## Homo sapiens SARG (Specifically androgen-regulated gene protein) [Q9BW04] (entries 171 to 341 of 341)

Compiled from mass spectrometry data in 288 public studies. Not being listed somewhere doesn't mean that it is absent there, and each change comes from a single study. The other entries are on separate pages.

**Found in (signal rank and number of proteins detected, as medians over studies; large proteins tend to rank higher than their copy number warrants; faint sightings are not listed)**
- K562 cells — no. 3700 of 7300 (5 studies, 2300 to 4800)
- stem cell-derived islets — no. 3000 of 4700 (1 study)
- colon — no. 3000 of 4400 (3 studies, 2300 to 4500)
- breast tumor — no. 3700 of 6700 (1 study)
- renal proximal tubular epithelial cells — no. 4000 of 7500 (1 study)
- melanoma — no. 3600 of 6100 (2 studies, 3200 to 4100)
- CaOV3 cells — no. 3300 of 5000 (1 study)
- BT-474 cells — no. 3700 of 6100 (3 studies, 3700 to 5600)
- OECM-1 cells — no. 3900 of 6700 (1 study)
- NCI-H1568 cells — no. 4000 of 7200 (1 study)
- KM12C cells — no. 4000 of 6800 (1 study)
- A-498 cells — no. 4200 of 7400 (1 study)
- tonsil — no. 3500 of 5000 (1 study)
- renal proximal tubular epithelial cells (Homo sapiens with BK polyomavirus) — no. 4300 of 7500 (1 study)
- choroid plexus organoids — no. 4100 of 6300 (1 study)
- A549 cells (Homo sapiens with Simian adenovirus Y25 with Severe acute respiratory syndrome coronavirus 2) — no. 4100 of 6400 (1 study)
- KM12SM cells — no. 4200 of 6700 (1 study)
- kidney cortex — no. 4100 of 6200 (1 study)
- SW1463 cells — no. 5000 of 8600 (1 study)
- ovarian tumor — no. 4700 of 7300 (3 studies, 4400 to 5100)
- cancer cell lines — no. 4400 of 6600 (1 study)
- Huh7 cells — no. 5900 of 11000 (1 study)
- KYSE-270 cells — no. 5200 of 8300 (1 study)
- HEK293 cells — no. 6400 of 11000 (1 study)
- SK-MEL-28 cells — no. 6800 of 11000 (1 study)
- Merkel cell carcinoma xenograft tumor (Homo sapiens with Mus musculus) — no. 6800 of 11000 (1 study)
- 1321N1 cells — no. 7300 of 11000 (1 study)

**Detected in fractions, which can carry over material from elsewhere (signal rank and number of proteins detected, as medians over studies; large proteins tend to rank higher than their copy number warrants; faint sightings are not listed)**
- seminal plasma, extracellular vesicles — no. 150 of 2200 (1 study)
- MCF10A cells, extracellular vesicles — no. 300 of 2100 (1 study)
- amniotic fluid, extracellular vesicles — no. 570 of 3400 (3 studies, 350 to 1300)
- bronchial epithelial cells, mucus — no. 680 of 4000 (1 study)
- nasal epithelial cells, mucus — no. 680 of 4000 (1 study)
- HNSCC cell lines, culture medium — no. 830 of 3000 (1 study)

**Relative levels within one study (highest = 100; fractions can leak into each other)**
- prostate cancer cell lines 100, large intestine cancer cell lines 22, pancreas cancer cell lines 22, stomach cancer cell lines 21, down to central nervous system cancer cell lines 3
- ABC-1 cells 100, RERF-LC-KJ cells 17, PC-3 cells 15
- HCC1954 cells 100, HCC1937 cells 77, HCC70 cells 56, SK-BR-3 cells 43, down to MCF7 cells 17
- HCC1143 cells 100, SUM149PT cells 73, HCC38 cells 37, BT-20 cells 19, down to T47D cells 10
- HCC1937 cells 100, HCC1599 cells 35, MDA-MB-468 cells 31, MDA-MB-231 cells 23, down to BT-549 cells 16
- HT-29 cells 100, induced pluripotent stem cells 15, RKO cells 7
- TT cells 100, SU.86.86 cells 82, KYSE-270 cells 20
- NUGC cells 100, MKN cells 30
- A431 cells 100, K562 cells 19
- HPAC cells 100, SW1990 cells 85, Panc 10.05 cells 78, AsPC-1 cells 24, down to MIA PaCa-2 cells 1
- NCI-H1437 cells culture medium 100, NCI-H1975 cells culture medium 40
- MCF10A cells 100, BT-549 cells 3, MDA-MB-231 cells 3

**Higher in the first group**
- gefitinib (48 h) vs untreated, both with control siRNA — human A431 epidermoid carcinoma cells — 1.4x (n=3)
- gefitinib (48 h) vs untreated, both with BCL6 siRNA — human A431 epidermoid carcinoma cells — 1.4x (n=3)
- dexamethasone (1 µM, 48 h) vs untreated — human A549 lung adenocarcinoma cells — 4x (n=4)
- SARS-CoV-2 infection (24 h) vs uninfected — human A549-ACE2 cells — 1.3x (n=2)
- term vs second trimester gestation — extracellular vesicles isolated from human amniotic fluid — 4.7x (n=6)
- 20 µM E2 vs untreated — human BT474 breast cancer cells — 2x (n=4)
- RS-35d (20 µM, 24 h) vs DMSO vehicle — human BxPC-3 pancreatic ductal adenocarcinoma cells — 2.8x (n=3)
- SARS-CoV-2 infection (24 h) vs mock — human Calu-3 cells — 1.6x (n=3)
- differentiated cells vs stem cells — differentiated epithelial cells of human colon organoids grown in vitro vs stem cells of human colon organoids grown in vitro — 1.6x (n=3)
- miR-497-5p mimic vs negative control mimic — human DLD-1 colorectal cancer cells — 1.6x (n=3)
- embryoid body differentiation vs undifferentiated stem cells — embryoid bodies differentiated from human HS980 embryonic stem cells vs human HS980 embryonic stem cells — 1.5x (n=3)
- PHD2 and GSTP1 double knockout vs control — human HT29 colorectal cancer cells — 3.7x (n=3)
- 25 µM mitragynine (24 h) vs DMSO vehicle — human HT-29 colorectal adenocarcinoma cells — 1.5x (n=5)
- 50 µM mitragynine (24 h) vs DMSO vehicle — human HT-29 colorectal adenocarcinoma cells — 1.8x (n=5)
- induced hepatocytes vs iPSCs, both control — induced hepatocytes differentiated from human iPSCs in culture vs human induced pluripotent stem cells — quantified only in iHep control (n=5)
- day 17 of differentiation vs day 0 — human induced pluripotent stem cells differentiated into keratinocytes in culture — 14x (n=5)
- day 17 of differentiation vs day 0 iPSCs — human Ff-I01 iPSCs differentiated into hepatocyte-like cells in 2D culture — 3x (n=2)
- day 21 of differentiation vs day 0 iPSCs — human Ff-I01 iPSCs differentiated into hepatocyte-like cells in 2D culture — 9.2x (n=3)
- apical-out suspension culture vs Matrigel culture, both in differentiation medium for 6 days — human jejunal enteroids derived from adult stem cells — 1.7x (n=4)
- PMA vs untreated, in SNORD98-inactivated cells — human K562 cells with SNORD98 gene inactivated — quantified only in SNORD98 KO PMA (n=4)
- PMA vs untreated, in SNORD91A-inactivated cells — human K562 cells with SNORD91A gene inactivated — quantified only in SNORD91A KO PMA (n=4)
- CDS2 knockout vs control sgRNA — human K562 leukemia cells — 2.2x (n=4)
- imatinib-resistant ImR vs parental K562, both drug-free — human K562 chronic myeloid leukemia cells and their imatinib-resistant derivative ImR — 4.3x (n=4)
- 10 nM R1881 vs ethanol vehicle — human LNCaP cells grown in charcoal-stripped serum medium — 2.4x (n=3)
- doxycycline-induced CDS2 knockout vs DMSO vehicle — human MP41 uveal melanoma cells expressing Cas9 with a doxycycline-inducible CDS2 sgRNA — 1.4x (n=3)
- day 59 duct-like organoids vs day 13 pancreatic progenitors — pancreatic cells differentiated in vitro from human embryonic stem cell line HUES8 — 2.4x (n=3)
- 5 uM brequinar (7 days) vs DMSO — human PaTu-8902 pancreatic cancer cells — 1.7x (n=3)
- compound T (48 h) vs DMSO — human PC3 cells — 1.5x (n=3)

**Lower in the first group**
- long-term zinc treatment vs untreated — human 22Rv1 prostate cancer cells — 2.2x (n=3)
- PR8 virus with NS1 F103/M106 infection vs mock — human A549 cells — 1.6x (n=6)
- PRDX6 knockdown vs control siRNA — human A549 lung carcinoma cells — quantified only in Control (n=3)
- BT-549 triple-negative breast cancer cells vs non-tumorigenic MCF-10A cells — human BT-549 breast cancer cells vs human MCF-10A breast epithelial cells — 30x (n=9)
- cortical organoids (IDMA medium) vs undifferentiated iPSCs — 10-week cortical organoids differentiated from human induced pluripotent stem cells vs human induced pluripotent stem cells (UCLiOO017-A-1 line) — quantified only in iPSC (n=3)
- eosinophilic esophagitis vs healthy control — esophageal epithelial biopsies from adults — 1.6x (n=10)
- gefitinib-resistant HCC827/GR vs parental HCC827 — human HCC827 lung adenocarcinoma cells — 2.7x (n=3)
- day 1 vs day 0 of neuronal differentiation — H9 human embryonic stem cells differentiating into induced neurons by NGN2 induction — 2.1x (n=2)
- day 2 vs day 0 of neuronal differentiation — H9 human embryonic stem cells differentiating into induced neurons by NGN2 induction — 5.1x (n=2)
- day 4 vs day 0 of neuronal differentiation — H9 human embryonic stem cells differentiating into induced neurons by NGN2 induction — 13x (n=2)
- day 6 vs day 0 of neuronal differentiation — H9 human embryonic stem cells differentiating into induced neurons by NGN2 induction — 15x (n=2); this study has 3 more such comparisons
- day 3 of neuronal differentiation vs undifferentiated iPSCs — human KOLF2.1J iPSCs differentiated into neurons in culture — 130x (n=5)
- day 4 of differentiation vs day 0 iPSCs — human Ff-I01 iPSCs differentiated into hepatocyte-like cells in 2D culture — 2.3x (n=2)
- day 7 of differentiation vs day 0 iPSCs — human Ff-I01 iPSCs differentiated into hepatocyte-like cells in 2D culture — 2.7x (n=3)
- day 9 of differentiation vs day 0 iPSCs — human Ff-I01 iPSCs differentiated into hepatocyte-like cells in 2D culture — 1.9x (n=3)
- LIN28A shRNA knockdown vs scrambled shRNA — human imatinib-resistant ImR K562 cells transduced with shRNA — 1.5x (n=3)
- TGF-β for 48 h (samples labelled tgfb_1ug) vs untreated — primary human kidney proximal tubular epithelial cells (hTECs) expanded in culture — 1.3x (n=3)
- TGF-β for 48 h (samples labelled tgfb_2ug) vs untreated — primary human kidney proximal tubular epithelial cells (hTECs) expanded in culture — 1.4x (n=3)
- apalutamide-resistant vs parental — human LNCaP prostate cancer cells grown in 2D culture — 3.5x (n=3)
- apalutamide-resistant vs parental — human LNCaP prostate cancer cells grown as 3D organoids in matrix — 4x (n=4)
- LNCaP prostate cancer cells vs benign RWPE-1 cells, both in MEM — human LNCaP prostate cancer cells vs human RWPE-1 benign prostate epithelial cells — 1.6x (n=3)
- compound T (48 h) vs DMSO — human LNCaP cells — 1.7x (n=3)
- idiopathic pulmonary fibrosis vs control — lung tissue biopsies from adult patients — 2x (n=11)
- lung tumor vs normal tumor-adjacent tissue — lung tissue of non-small cell lung cancer patients — 3.3x (n=25)
- fibrotic uninvolved airways vs non-fibrotic control airways — airway cells laser-microdissected from human lung tissue sections — 7.5x (n=6)
- fibrotic honeycomb airways vs non-fibrotic control airways — airway cells laser-microdissected from human lung tissue sections — 12x (n=6)
- squamous cell carcinoma vs adenocarcinoma — early-stage non-small cell lung cancer tumours — 2x (n=32)
- large cell carcinoma vs adenocarcinoma — early-stage non-small cell lung cancer tumours — 1.7x (n=22)
- large cell neuroendocrine carcinoma vs adenocarcinoma — early-stage non-small cell lung cancer tumours — 2.3x (n=10)
- TGF-β1 (10 days) vs untreated — human MCF10A cells — 2.4x (n=2)
- MDA-MB-231 triple-negative breast cancer cells vs non-tumorigenic MCF-10A cells — human MDA-MB-231 breast cancer cells vs human MCF-10A breast epithelial cells — 31x (n=9)
- WEHI-092 (6 h) vs DMSO — human MDA-MB-231 breast cancer cells — 1.8x (n=5)
- PC3 prostate cancer cells vs benign RWPE-1 cells, both in MEM — human PC3 prostate cancer cells vs human RWPE-1 benign prostate epithelial cells — 5.3x (n=3)
- KSFM vs MEM culture medium in RWPE-1 cells — human RWPE-1 benign prostate epithelial cells — 1.9x (n=3)
- 2 days after wounding vs 1 day after wounding — full-thickness skin biopsies from leg wounds of healthy older adults — 1.4x (n=14)
- 7 days after wounding vs 1 day after wounding — full-thickness skin biopsies from leg wounds of healthy older adults — 1.3x (n=14)
- TBXT-inhibiting DARPin D4 vs control DARPin E3_5, both with non-targeting sgRNA — human UM-Chor1 chordoma cells expressing Cas9 — quantified only in control (n=3)
- TBXT-inhibiting DARPin D4 vs control DARPin E3_5, both with IGFBP3 knockout — human UM-Chor1 chordoma cells expressing Cas9 — quantified only in IGFBP3 KO (n=3)

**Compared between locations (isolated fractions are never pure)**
- CAF secretome vs colorectal cancer cell secretome — Homo sapiens culture medium — 1.5x lower (n=9)
- cultured fibroblasts vs cultured keratinocytes — Homo sapiens — quantified only in keratinocytes (n=5)
- fibroblastic focus vs adjacent alveoli — Homo sapiens — 4.5x lower (n=6)
- fibroblastic foci vs IPF alveoli — laser-capture microdissected formalin-fixed lung tissue from humans — 13x lower (n=12)
- HT-29 cells vs iPSCs — Homo sapiens — 6.8x higher (n=3)
- ductal organoids vs exocrine tissue — Homo sapiens — 3.5x higher (n=2)
- PC3 vs 22RV1 cells, both vehicle controls in full medium — Homo sapiens — 45x lower (n=2)
- small extracellular vesicles vs cell lysate — human SW620 colorectal cancer cells — quantified only in SW620 sEV (n=3)
- large extracellular vesicles vs cell lysate — human SW620 colorectal cancer cells — quantified only in SW620 lEV (n=3)

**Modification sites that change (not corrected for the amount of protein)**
- S131 phosphorylation (Q9BW04): hypoxia and glucose deprivation vs normoxia and glucose-replete — human 5637 bladder cancer cells — 4.4x higher (n=3)
- S131 phosphorylation (Q9BW04): cisplatin for 24 h vs untreated, V5-CT45 cells — human OVCAR5 ovarian cancer cells — 2.3x lower (n=4)
- S133 phosphorylation (Q9BW04): RICTOR shRNA vs scrambled shRNA, both after ionizing irradiation — human ACHN kidney cancer cells with RICTOR shRNA vs human ACHN kidney cancer cells with scrambled shRNA — 6.3x higher (n=4)
- S133 phosphorylation (Q9BW04): MRTX1257 (72 h) vs DMSO — human NCI-H358 lung cancer cells — 1.8x higher (n=4)
- S185 phosphorylation (Q9BW04): 10% serum (10 min) vs untreated — human DLD-1 cells — 1.5x lower (n=4)
- S185 phosphorylation (Q9BW04): cisplatin for 24 h vs untreated, V5-CT45 cells — human OVCAR5 ovarian cancer cells — 1.9x lower (n=4)
- S281 phosphorylation (Q9BW04): 10% serum (10 min) vs untreated — human HaCaT cells — 1.8x lower (n=4)
- S313 phosphorylation (Q9BW04): LB-100 (4 µM, 12 h) vs untreated — human SW-480 colorectal adenocarcinoma cells — 4.2x higher (n=4)
- S339 phosphorylation (Q9BW04): 10% serum (10 min) vs untreated — human HaCaT cells — 3.1x higher (n=4)
- S35 phosphorylation (Q9BW04): LB-100 (4 µM, 12 h) vs untreated — human SW-480 colorectal adenocarcinoma cells — 1.9x higher (n=4)
- S385 phosphorylation (Q9BW04): hypoxia and glucose deprivation vs normoxia and glucose-replete — human 5637 bladder cancer cells — quantified only in 5637 normoxia (n=3)
- S385 phosphorylation (Q9BW04): 10% serum (10 min) vs untreated — human BT-474 cells — 1.7x higher (n=4)
- S385 phosphorylation (Q9BW04): 10% serum (10 min) vs untreated — human DLD-1 cells — 1.5x higher (n=4)
- S385 phosphorylation (Q9BW04): LB-100 (4 µM, 12 h) vs untreated — human SW-480 colorectal adenocarcinoma cells — 2.7x higher (n=4)
- S429 phosphorylation (Q9BW04): 10% serum (10 min) vs untreated — human BT-474 cells — 49x higher (n=4)
- S429 phosphorylation (Q9BW04): 10% serum (10 min) vs untreated — human DLD-1 cells — 3.5x higher (n=4)
- S429 phosphorylation (Q9BW04): 10% serum (10 min) vs untreated — human HaCaT cells — 2.2x higher (n=4)
- S462 phosphorylation (Q9BW04): CRP-XL (10 µg/ml, 5 min) vs resting — washed blood platelets from healthy adult volunteers — 1.5x lower (n=5)
- S487 phosphorylation (Q9BW04): 10% serum (10 min) vs untreated — human HaCaT cells — 2x higher (n=4)
- S508 phosphorylation (Q9BW04): CRP-XL (10 µg/ml, 5 min) vs resting — washed blood platelets from healthy adult volunteers — 1.4x higher (n=5)
- S519 phosphorylation (Q9BW04): hypoxia and glucose deprivation vs normoxia and glucose-replete — human 5637 bladder cancer cells — 3.5x lower (n=3)
- S519 phosphorylation (Q9BW04): 10% serum (10 min) vs untreated — human DLD-1 cells — 1.7x lower (n=4)
- S519 phosphorylation (Q9BW04): MRTX1257 (72 h) vs DMSO — human NCI-H358 lung cancer cells — 1.9x higher (n=4)
- S519 phosphorylation (Q9BW04): 10% serum (10 min) vs untreated — human HaCaT cells — 1.6x lower (n=4)
- S519 phosphorylation (Q9BW04): cisplatin for 24 h vs untreated, V5 control cells — human OVCAR5 ovarian cancer cells — 2.1x lower (n=4)
- S519 phosphorylation (Q9BW04): cisplatin for 24 h vs untreated, V5-CT45 cells — human OVCAR5 ovarian cancer cells — 2.6x lower (n=4)
- S519 phosphorylation (Q9BW04): LB-100 (4 µM, 12 h) vs untreated — human SW-480 colorectal adenocarcinoma cells — 2.2x higher (n=4)
- S532 phosphorylation (Q9BW04): hypoxia and glucose deprivation vs normoxia and glucose-replete — human 5637 bladder cancer cells — 2.8x higher (n=3)
- S532 phosphorylation (Q9BW04): hydrocortisone (2.75 µM, 48 h) vs vehicle — human H1944 lung adenocarcinoma cells grown after hormone deprivation — 6.1x higher (n=3)
- S532 phosphorylation (Q9BW04): MRTX1257 (72 h) vs DMSO — human NCI-H358 lung cancer cells — 2.5x higher (n=4)
- S532 phosphorylation (Q9BW04): Salmonella infection (30 min) vs uninfected — human HCT116 cells — 2.7x lower (n=3)
- S532 phosphorylation (Q9BW04): cisplatin for 24 h vs untreated, V5-CT45 cells — human OVCAR5 ovarian cancer cells — 2x lower (n=4)
- S532 phosphorylation (Q9BW04): LB-100 (4 µM, 12 h) vs untreated — human SW-480 colorectal adenocarcinoma cells — 3.9x higher (n=4)
- S560 phosphorylation (Q9BW04): hypoxia and glucose deprivation vs normoxia and glucose-replete — human 5637 bladder cancer cells — 2x higher (n=3)
- S560 phosphorylation (Q9BW04): CRP-XL (10 µg/ml, 5 min) vs resting — washed blood platelets from healthy adult volunteers — 3.6x higher (n=5)
- S560 phosphorylation (Q9BW04): MRTX1257 (72 h) vs DMSO — human NCI-H358 lung cancer cells — 1.7x higher (n=4)
- S560 phosphorylation (Q9BW04): Salmonella infection (30 min) vs uninfected — human HCT116 cells — 1.9x higher (n=3)
- S560 phosphorylation (Q9BW04): 10% serum (10 min) vs untreated — human ML-1 cells — 30x higher (n=4)
- S560 phosphorylation (Q9BW04): LB-100 (4 µM, 12 h) vs untreated — human SW-480 colorectal adenocarcinoma cells — 4.6x higher (n=4)
- S560 phosphorylation (Q9BW04): MRTX1257 (24 h) vs DMSO — human SW837 colorectal cancer cells — 1.5x higher (n=4)
- S560 phosphorylation (Q9BW04): MRTX1257 (72 h) vs DMSO — human SW837 colorectal cancer cells — 1.7x higher (n=4)
- S565 phosphorylation (Q9BW04): 10% serum (10 min) vs untreated — human HaCaT cells — 1.6x lower (n=4)
- S565 phosphorylation (Q9BW04): MRTX1257 (24 h) vs DMSO — human SW837 colorectal cancer cells — 1.5x higher (n=4)
- T456 phosphorylation (Q9BW04): hypoxia and glucose deprivation vs normoxia and glucose-replete — human 5637 bladder cancer cells — 3.3x lower (n=3)
- T456 phosphorylation (Q9BW04): MRTX1257 (72 h) vs DMSO — human NCI-H358 lung cancer cells — 2x higher (n=4)
- T456 phosphorylation (Q9BW04): Salmonella infection (30 min) vs uninfected — human HCT116 cells — 2x lower (n=3)
- T456 phosphorylation (Q9BW04): cisplatin for 24 h vs untreated, V5 control cells — human OVCAR5 ovarian cancer cells — quantified only in V5 untreated (n=4)
- T456 phosphorylation (Q9BW04): MRTX1257 (72 h) vs DMSO — human SW837 colorectal cancer cells — 1.5x higher (n=4)
- T535 phosphorylation (Q9BW04): MRTX1257 (72 h) vs DMSO — human NCI-H358 lung cancer cells — 2.3x higher (n=4)
- T535 phosphorylation (Q9BW04): MRTX1257 (72 h) vs DMSO — human SW837 colorectal cancer cells — 1.8x higher (n=4)
- Y132 phosphorylation (Q9BW04): imatinib-resistant ImR vs parental K562, both drug-free — human K562 chronic myeloid leukemia cells and their imatinib-resistant derivative ImR — 3x higher (n=4)